Title: CHMP1B, ESCRT-related protein CHMP1B, Arabidopsis thaliana

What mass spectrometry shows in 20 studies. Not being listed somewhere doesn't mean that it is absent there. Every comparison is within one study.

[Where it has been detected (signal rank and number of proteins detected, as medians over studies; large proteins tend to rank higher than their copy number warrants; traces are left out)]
• leaf | #1500 of 3500 (4 studies, 1300 to 2000)
• whole plant | #2400 of 6500 (3 studies, 1400 to 3500)
• shoot | #2300 of 5200 (2 studies, 2100 to 2500)
• rosette | #2300 of 4600 (2 studies, 2100 to 2500)
• seed | #3000 of 7800 (1 study)
• seedling | #2900 of 5400 (5 studies, 2300 to 4400)
• leaf epidermis (Arabidopsis thaliana with Fusarium graminearum) | #2500 of 3600 (1 study)
• root | #2900 of 4800 (3 studies, 1800 to 3200)

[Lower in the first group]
• nitrogen starvation vs control with nitrogen — Arabidopsis thaliana Col-0 plants — 1.5x (n=4)
• carbon starvation vs control with carbon, in atg7 knockout — Arabidopsis thaliana plants — 2x (n=4)

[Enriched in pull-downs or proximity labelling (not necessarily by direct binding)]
• TurboID-YFP-LTI6b pull-down vs untagged rhm1-1 background — streptavidin pull-downs from biotin-treated rhm1-1 mutant seedlings expressing TurboID-YFP-LTI6b vs streptavidin pull-downs from biotin-treated rhm1-1 mutant seedlings without TurboID construct — quantified only in LTI6b in rhm1-1 (n=3)

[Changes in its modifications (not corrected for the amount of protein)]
• K200 ubiquitination (K-ε-GG) (Q9SSM4): dexamethasone (10 µM, 6 h, VND7 induction) vs mock, in VND7-VP16-GR line — 10-day-old Arabidopsis thaliana seedlings — 1.8x higher (n=4)